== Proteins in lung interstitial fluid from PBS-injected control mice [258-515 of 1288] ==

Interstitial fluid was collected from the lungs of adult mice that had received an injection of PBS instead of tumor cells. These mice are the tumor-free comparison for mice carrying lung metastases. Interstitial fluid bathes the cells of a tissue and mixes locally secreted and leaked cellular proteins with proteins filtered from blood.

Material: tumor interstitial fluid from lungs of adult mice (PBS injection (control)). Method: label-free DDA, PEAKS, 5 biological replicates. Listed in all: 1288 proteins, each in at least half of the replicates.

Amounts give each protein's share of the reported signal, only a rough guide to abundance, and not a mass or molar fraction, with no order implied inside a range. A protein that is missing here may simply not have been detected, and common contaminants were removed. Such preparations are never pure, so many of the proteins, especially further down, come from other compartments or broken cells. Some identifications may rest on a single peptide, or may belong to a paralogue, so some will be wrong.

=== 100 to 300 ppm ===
Acetyl-CoA acetyltransferase, cytosolic (Acat2); Cytoplasmic aconitate hydratase (Aco1); Adenylosuccinate lyase (Adsl); Adenylate kinase isoenzyme 1 (Ak1); Alpha-aminoadipic semialdehyde dehydrogenase (Aldh7a1); Apolipoprotein E (Apoe); Actin-related protein 2/3 complex subunit 1B (Arpc1b); Beta-arrestin-1 (Arrb1); Zinc-alpha-2-glycoprotein (Azgp1); Biliverdin reductase A (Blvra); Complement component C8 beta chain (C8b); Complement component C9 (C9); Calreticulin (Calr); Cullin-associated NEDD8-dissociated protein 1 (Cand1); T-complex protein 1 subunit delta (Cct4); T-complex protein 1 subunit epsilon (Cct5); T-complex protein 1 subunit zeta (Cct6a); T-complex protein 1 subunit eta (Cct7); UMP-CMP kinase (Cmpk1); Calponin-2 (Cnn2); Carboxypeptidase N subunit 2 (Cpn2); Cytochrome P450 2F2 (Cyp2f2); Aspartyl aminopeptidase (Dnpep).
Elongation factor 1-delta (Eef1d); Epidermal growth factor receptor (Egfr); Eukaryotic initiation factor 4A-I (Eif4a1); Beta-enolase (Eno3); Ezrin (Ezr); Fructose-1,6-bisphosphatase isozyme 2 (Fbp2); Glutathione S-transferase theta-3 (Gstt3); Guanylate cyclase soluble subunit beta-1 (Gucy1b1); High mobility group protein B1 (Hmgb1); Histidine-rich glycoprotein (Hrg); Endoplasmin (Hsp90b1); Endoplasmic reticulum chaperone BiP (Hspa5); Scaffold protein ILK (Ilk); Inter-alpha-trypsin inhibitor heavy chain H1 (Itih1); Plasma kallikrein (Klkb1); Cytosol aminopeptidase (Lap3); Galectin-1 (Lgals1); Lysozyme C-2 (Lyz2); Mitogen-activated protein kinase 3 (Mapk3); Malate dehydrogenase, mitochondrial (Mdh2); Macrophage migration inhibitory factor (Mif); Myosin light chain kinase, smooth muscle (Mylk); NAD(P)H-hydrate epimerase (Naxe).
Nucleolin (Ncl); Alpha-1-acid glycoprotein 1 (Orm1); Protein disulfide-isomerase (P4hb); Platelet-activating factor acetylhydrolase IB subunit beta (Pafah1b1); Platelet-activating factor acetylhydrolase IB subunit alpha2 (Pafah1b2); Bifunctional phosphoribosylaminoimidazole carboxylase/phosphoribosylaminoimidazole succinocarboxamide synthetase (Paics); Protein disulfide-isomerase A3 (Pdia3); 6-phosphogluconolactonase (Pgls); Serum paraoxonase/arylesterase 1 (Pon1); Proteasome subunit alpha type-2 (Psma2); Proteasome subunit alpha type-3 (Psma3); Proteasome subunit beta type-1 (Psmb1); Proteasome subunit beta type-4 (Psmb4); Proteasome subunit beta type-9 (Psmb9); Prostaglandin reductase 1 (Ptgr1); Ras-related protein Rab-1A (Rab1a); Ras-related protein Rab-7a (Rab7a); Aminopeptidase B (Rnpep); Small ribosomal subunit protein uS2 (Rpsa); Serine--tRNA ligase, cytoplasmic (Sars1); Septin-11 (Septin11); Pulmonary surfactant-associated protein B (Sftpb); Sorting nexin-2 (Snx2).
Sorbitol dehydrogenase (Sord); T-complex protein 1 subunit alpha (Tcp1); Tumor protein D54 (Tpd52l2); Tropomyosin alpha-3 chain (Tpm3); Tropomyosin alpha-4 chain (Tpm4); Tubulin alpha-1A chain (Tuba1a); Thioredoxin domain-containing protein 17 (Txndc17); Polyubiquitin-C (Ubc); Ubiquitin-conjugating enzyme E2 L3 (Ube2l3); Ubiquitin-conjugating enzyme E2 N (Ube2n); Vimentin (Vim); Zyxin (Zyx).

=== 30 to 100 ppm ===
Costars family protein ABRACL (Abracl); Acetyl-CoA carboxylase 1 (Acaca); Acyl-coenzyme A thioesterase 1 (Acot1); Alpha-centractin (Actr1a); Adenylosuccinate synthetase isozyme 2 (Adss2); A-kinase anchor protein 12 (Akap12); Cytosolic 10-formyltetrahydrofolate dehydrogenase (Aldh1l1); Aldehyde dehydrogenase, dimeric NADP-preferring (Aldh3a1); 4-trimethylaminobutyraldehyde dehydrogenase (Aldh9a1); Protein AMBP (Ambp); Acidic leucine-rich nuclear phosphoprotein 32 family member A (Anp32a); Acidic leucine-rich nuclear phosphoprotein 32 family member B (Anp32b); Acylamino-acid-releasing enzyme (Apeh); Actin-related protein 2/3 complex subunit 3 (Arpc3); Actin-related protein 2/3 complex subunit 5 (Arpc5); Arf-GAP with SH3 domain, ANK repeat and PH domain-containing protein 2 (Asap2).
V-type proton ATPase subunit E 1 (Atp6v1e1); Bleomycin hydrolase (Blmh); Bisphosphoglycerate mutase (Bpgm); 3'(2'),5'-bisphosphate nucleotidase 1 (Bpnt1); Complement component C8 alpha chain (C8a); Complement component C8 gamma chain (C8g); Macrophage-capping protein (Capg); Calpain-1 catalytic subunit (Capn1); F-actin-capping protein subunit alpha-1 (Capza1); Caveolae-associated protein 1 (Cavin1); Carbonyl reductase [NADPH] 3 (Cbr3); Complement factor I (Cfi); Cofilin-2 (Cfl2); Chloride intracellular channel protein 3 (Clic3); Clusterin (Clu); Coatomer subunit alpha (Copa).
Coatomer subunit beta' (Copb2); COP9 signalosome complex subunit 4 (Cops4); Coronin-1A (Coro1a); Coronin-1B (Coro1b); Coactosin-like protein (Cotl1); Copine-1 (Cpne1); Copine-3 (Cpne3); Lambda-crystallin homolog (Cryl1); Quinone oxidoreductase (Cryz); Acyl-CoA-binding protein (Dbi); Drebrin-like protein (Dbnl); m7GpppX diphosphatase (Dcps); Dynactin subunit 2 (Dctn2); L-xylulose reductase (Dcxr); DNA damage-binding protein 1 (Ddb1); Protein diaphanous homolog 1 (Diaph1).
Dynamin-1-like protein (Dnm1l); Dynamin-2 (Dnm2); Dual specificity protein phosphatase 3 (Dusp3); Cytoplasmic dynein 1 intermediate chain 2 (Dync1i2); Elongation factor 1-beta (Eef1b); Eukaryotic translation initiation factor 4H (Eif4h); Bifunctional glutamate/proline--tRNA ligase (Eprs1); Coagulation factor XII (F12); Farnesyl pyrophosphate synthase (Fdps); Peptidyl-prolyl cis-trans isomerase FKBP4 (Fkbp4); Glycine--tRNA ligase (Gars1); Guanylate-binding protein 2 (Gbp2); Glutamate--cysteine ligase catalytic subunit (Gclc); Guanine deaminase (Gda); Glutaredoxin-1 (Glrx); Glutamine synthetase (Glul).
Glia maturation factor beta (Gmfb); Glycerol-3-phosphate dehydrogenase [NAD(+)], cytoplasmic (Gpd1); Phosphatidylinositol-glycan-specific phospholipase D (Gpld1); Glutathione peroxidase 3 (Gpx3); Phospholipid hydroperoxide glutathione peroxidase GPX4 (Gpx4); Glyoxylate reductase/hydroxypyruvate reductase (Grhpr); Glutathione synthetase (Gss); Maleylacetoacetate isomerase (Gstz1); Guanylate cyclase soluble subunit alpha-1 (Gucy1a1); Heterogeneous nuclear ribonucleoprotein U (Hnrnpu); Homeodomain-only protein (Hopx); 15-hydroxyprostaglandin dehydrogenase [NAD(+)] (Hpgd); Hypoxanthine-guanine phosphoribosyltransferase (Hprt1); Heat shock 70 kDa protein 4L (Hspa4l); Isochorismatase domain-containing protein 1 (Isoc1); Inositol-3-phosphate synthase 1 (Isyna1).
Inter-alpha-trypsin inhibitor heavy chain H3 (Itih3); Importin subunit beta-1 (Kpnb1); Lumican (Lum); Microtubule-actin cross-linking factor 1, isoforms 1/2/3/4 (Macf1); Microtubule-associated protein 4 (Map4); Microtubule-associated protein RP/EB family member 1 (Mapre1); Myosin-10 (Myh10); Myosin regulatory light chain 12B (Myl12b); Nascent polypeptide-associated complex subunit alpha, muscle-specific form (Naca); Nicotinamide phosphoribosyltransferase (Nampt); N-acetylneuraminate-9-phosphate synthase (Nans); Nucleosome assembly protein 1-like 4 (Nap1l4); Nicotinate phosphoribosyltransferase (Naprt); Asparagine--tRNA ligase, cytoplasmic (Nars1); ATP-dependent (S)-NAD(P)H-hydrate dehydratase (Naxd); Protein Niban 1 (Niban1).
Nucleoside diphosphate kinase A (Nme1); Puromycin-sensitive aminopeptidase (Npepps); NSFL1 cofactor p47 (Nsfl1c); 5'(3')-deoxyribonucleotidase, cytosolic type (Nt5c); Nuclear transport factor 2 (Nutf2); Obg-like ATPase 1 (Ola1); 5-oxoprolinase (Oplah); Ubiquitin thioesterase OTUB1 (Otub1); Polyadenylate-binding protein 1 (Pabpc1); Serine/threonine-protein kinase PAK 2 (Pak2); Alpha-parvin (Parva); Poly(rC)-binding protein 1 (Pcbp1); Pyridoxal kinase (Pdxk); Astrocytic phosphoprotein PEA-15 (Pea15); Xaa-Pro dipeptidase (Pepd); ATP-dependent 6-phosphofructokinase, liver type (Pfkl).
Phosphopentomutase (Pgm2); Phosphatidylinositol transfer protein alpha isoform (Pitpna); Perilipin-3 (Plin3); Inorganic pyrophosphatase (Ppa1); Protein phosphatase 1F (Ppm1f); Protein phosphatase 1 regulatory subunit 7 (Ppp1r7); cAMP-dependent protein kinase type II-alpha regulatory subunit (Prkar2a); Proteasome subunit beta type-2 (Psmb2); Proteasome subunit beta type-3 (Psmb3); Proteasome subunit beta type-5 (Psmb5); Proteasome subunit beta type-6 (Psmb6); Proteasome subunit beta type-8 (Psmb8); 26S proteasome regulatory subunit 4 (Psmc1); 26S proteasome regulatory subunit 7 (Psmc2); 26S proteasome regulatory subunit 6A (Psmc3); 26S proteasome regulatory subunit 8 (Psmc5).
26S proteasome regulatory subunit 10B (Psmc6); 26S proteasome non-ATPase regulatory subunit 1 (Psmd1); 26S proteasome non-ATPase regulatory subunit 11 (Psmd11); 26S proteasome non-ATPase regulatory subunit 12 (Psmd12); 26S proteasome non-ATPase regulatory subunit 2 (Psmd2); 26S proteasome non-ATPase regulatory subunit 3 (Psmd3); 26S proteasome non-ATPase regulatory subunit 6 (Psmd6); Prostaglandin E synthase 3 (Ptges3); Serine/threonine-protein phosphatase 2A activator (Ptpa); Transcriptional activator protein Pur-alpha (Pura); Glycogen phosphorylase, muscle form (Pygm); Ester hydrolase C11orf54 homolog (Q91V76); Dihydropteridine reductase (Qdpr); Ras-related protein Rab-1B (Rab1b); Ras-related protein Rab-2A (Rab2a); Small ribosomal subunit protein RACK1 (Rack1).
Serine hydrolase RBBP9 (Rbbp9); Retinol-binding protein 1 (Rbp1); Retinol-binding protein 4 (Rbp4); Transforming protein RhoA (Rhoa); Large ribosomal subunit protein uL10 (Rplp0); Large ribosomal subunit protein P1 (Rplp1); Small ribosomal subunit protein uS5 (Rps2); Small ribosomal subunit protein uS3 (Rps3); Septin-8 (Septin8); Alpha-1-antitrypsin 1-4 (Serpina1d); Serine protease inhibitor A3N (Serpina3n); Corticosteroid-binding globulin (Serpina6); Heparin cofactor 2 (Serpind1); Protein SET (Set); Sorting nexin-5 (Snx5); Sorting nexin-6 (Snx6).
Spondin-1 (Spon1); Spectrin alpha chain, non-erythrocytic 1 (Sptan1); Signal transducer and activator of transcription 3 (Stat3); Thymosin beta-4 (Tmsb4x); Translin (Tsn); Tetratricopeptide repeat protein 38 (Ttc38); Tubulin alpha-4A chain (Tuba4a); Tubulin beta-2A chain (Tubb2a); Twinfilin-1 (Twf1); Thioredoxin-like protein 1 (Txnl1); UDP-N-acetylhexosamine pyrophosphorylase-like protein 1 (Uap1l1); Ubiquitin-like modifier-activating enzyme 5 (Uba5); UTP--glucose-1-phosphate uridylyltransferase (Ugp2); Ubiquitin carboxyl-terminal hydrolase 14 (Usp14); Valine--tRNA ligase (Vars1); Vacuolar protein sorting-associated protein 35 (Vps35).
Vitronectin (Vtn).